Macaca mulatta CAPZA2, F-actin-capping protein subunit alpha

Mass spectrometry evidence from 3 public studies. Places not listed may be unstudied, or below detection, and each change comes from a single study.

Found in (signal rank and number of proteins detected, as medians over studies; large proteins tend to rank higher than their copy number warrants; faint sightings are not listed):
- hippocampus: rank 210 of 5800 (1 study)
- cecum: rank 250 of 6500 (1 study)
- lung: rank 250 of 6200 (1 study)
- aortic arch: rank 230 of 4800 (1 study)
- spleen: rank 290 of 6400 (1 study)
- skin of back: rank 270 of 5300 (1 study)
- femoral artery: rank 270 of 3500 (1 study)
- skeletal muscle: rank 210 of 2000 (1 study)
- pituitary gland: rank 410 of 7200 (1 study)
- carotid artery: rank 340 of 4500 (1 study)
- supramarginal gyrus: rank 400 of 6200 (1 study)
- ileocecum: rank 370 of 5300 (1 study)
- kidney: rank 420 of 5900 (1 study)
- stomach: rank 500 of 6600 (1 study)
- adrenal gland: rank 520 of 7100 (1 study)
- frontal pole: rank 480 of 6000 (1 study)
- femoral vein: rank 380 of 3300 (1 study)
- thymus: rank 550 of 6800 (1 study)
- facial skin: rank 430 of 3400 (1 study)
- uterus: rank 540 of 4800 (1 study)
- superior temporal gyrus: rank 600 of 6000 (1 study)
- duodenum: rank 620 of 5900 (1 study)
- hypothalamus: rank 670 of 6100 (1 study)
- entorhinal cortex: rank 310 of 1300 (1 study)
- dorsolateral prefrontal cortex: rank 300 of 1100 (1 study)
- heart: rank 520 of 3300 (1 study)
- thyroid gland: rank 670 of 5000 (1 study)
- pancreas: rank 800 of 5300 (1 study)
- primary visual cortex: rank 460 of 1200 (1 study)
- ovary: rank 890 of 4400 (1 study)
- liver: rank 1000 of 4900 (1 study)
- seminal plasma: rank 820 of 1600 (1 study)